== Caenorhabditis elegans CELE_F25H8.2 (H/ACA ribonucleoprotein complex non-core subunit NAF1) [Q19788] ==

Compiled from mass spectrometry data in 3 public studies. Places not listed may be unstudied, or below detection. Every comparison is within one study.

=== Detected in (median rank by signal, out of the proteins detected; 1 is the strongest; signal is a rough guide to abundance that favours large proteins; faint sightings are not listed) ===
• young adult — rank 3500 of 5400 (1 study)
• whole animal — rank 4000 of 6000 (1 study)

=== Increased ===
• ncl-1 RNAi vs control RNAi at adult day 2 [whole adult Caenorhabditis elegans worms fed E. coli HT115]: 3.1-fold (n=5)
• ncl-1 RNAi vs control RNAi at adult day 12 [whole adult Caenorhabditis elegans worms fed E. coli HT115]: 3.1-fold (n=5)

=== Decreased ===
• cisplatin (300 ug/ml, 6 h) vs untreated, in sek-1 mutants [1-day-old adult Caenorhabditis elegans sek-1 mutant worms]: 1.8-fold (n=4)